# Serum proteins in dairy cows with subclinical mastitis compared with healthy cows (Bos taurus)

Blood serum was collected from dairy cows on Croatian farms. Cows were classed as subclinical mastitis if they showed no clinical signs but had a somatic cell count above 400,000 cells/ml and a positive mastitis test, and as healthy if cell counts stayed low and the test was negative. Subclinical mastitis is an udder infection detectable only through milk changes, so any serum shift reflects a mild systemic response. Proteins were compared by TMT labelling against a pooled serum standard.

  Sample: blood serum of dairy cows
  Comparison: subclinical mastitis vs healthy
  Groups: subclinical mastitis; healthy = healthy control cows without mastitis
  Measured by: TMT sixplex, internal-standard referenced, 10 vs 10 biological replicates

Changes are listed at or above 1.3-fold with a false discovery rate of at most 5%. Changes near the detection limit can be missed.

Of 213 proteins tested, 11 were higher and 5 lower in “subclinical mastitis” than in “healthy”.

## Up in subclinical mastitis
  fibulin-1 isoform X1 (1387267896); 2.2-fold, 7/8 agree
  Selenoprotein P (SEPP1); 2-fold, 7/7 agree
  Ig gamma-2 chain C region (clone 32.2) - bovine (fragment) (89611); 1.9-fold, 8/10 agree
  Chain H, bovine Fab A01 heavy chain (1059270845); 1.8-fold, 10/10 agree
  CD59 molecule, complement regulatory protein (CD59); 1.7-fold, 8/10 agree
  immunoglobulin heavy chain variable region, partial (1293590); 1.6-fold, 8/8 agree
  immunoglobulin epsilon heavy chain variable region, partial (509264755); 1.5-fold, 7/9 agree
  plasma kallikrein precursor (KLKB1); 1.4-fold, 7/7 agree
  TPA: complement component 4 binding protein, alpha chain-like (LOC515150); 1.4-fold, 10/10 agree
  Afamin (1352911934); 1.3-fold, 9/10 agree
  complement component 4 binding protein, alpha chain precursor (C4BPA); 1.3-fold, 9/10 agree

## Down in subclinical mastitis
  Transthyretin (TTR); 1.8-fold, 10/10 agree
  pigment epithelium-derived factor precursor (SERPINF1); 1.4-fold, 10/10 agree
  TPA: antithrombin-III precursor (SERPINC1); 1.3-fold, 10/10 agree
  Pantetheinase (VNN1); 1.3-fold, 9/10 agree
  alpha-2-antiplasmin isoform X1 (1387222720); 1.3-fold, 9/10 agree

Several immunoglobulin heavy-chain entries, some of them partial sequences, are higher. This fits an antibody response. Complement regulators (C4b-binding protein, CD59) are also raised, while transthyretin, a negative acute-phase protein, is lower.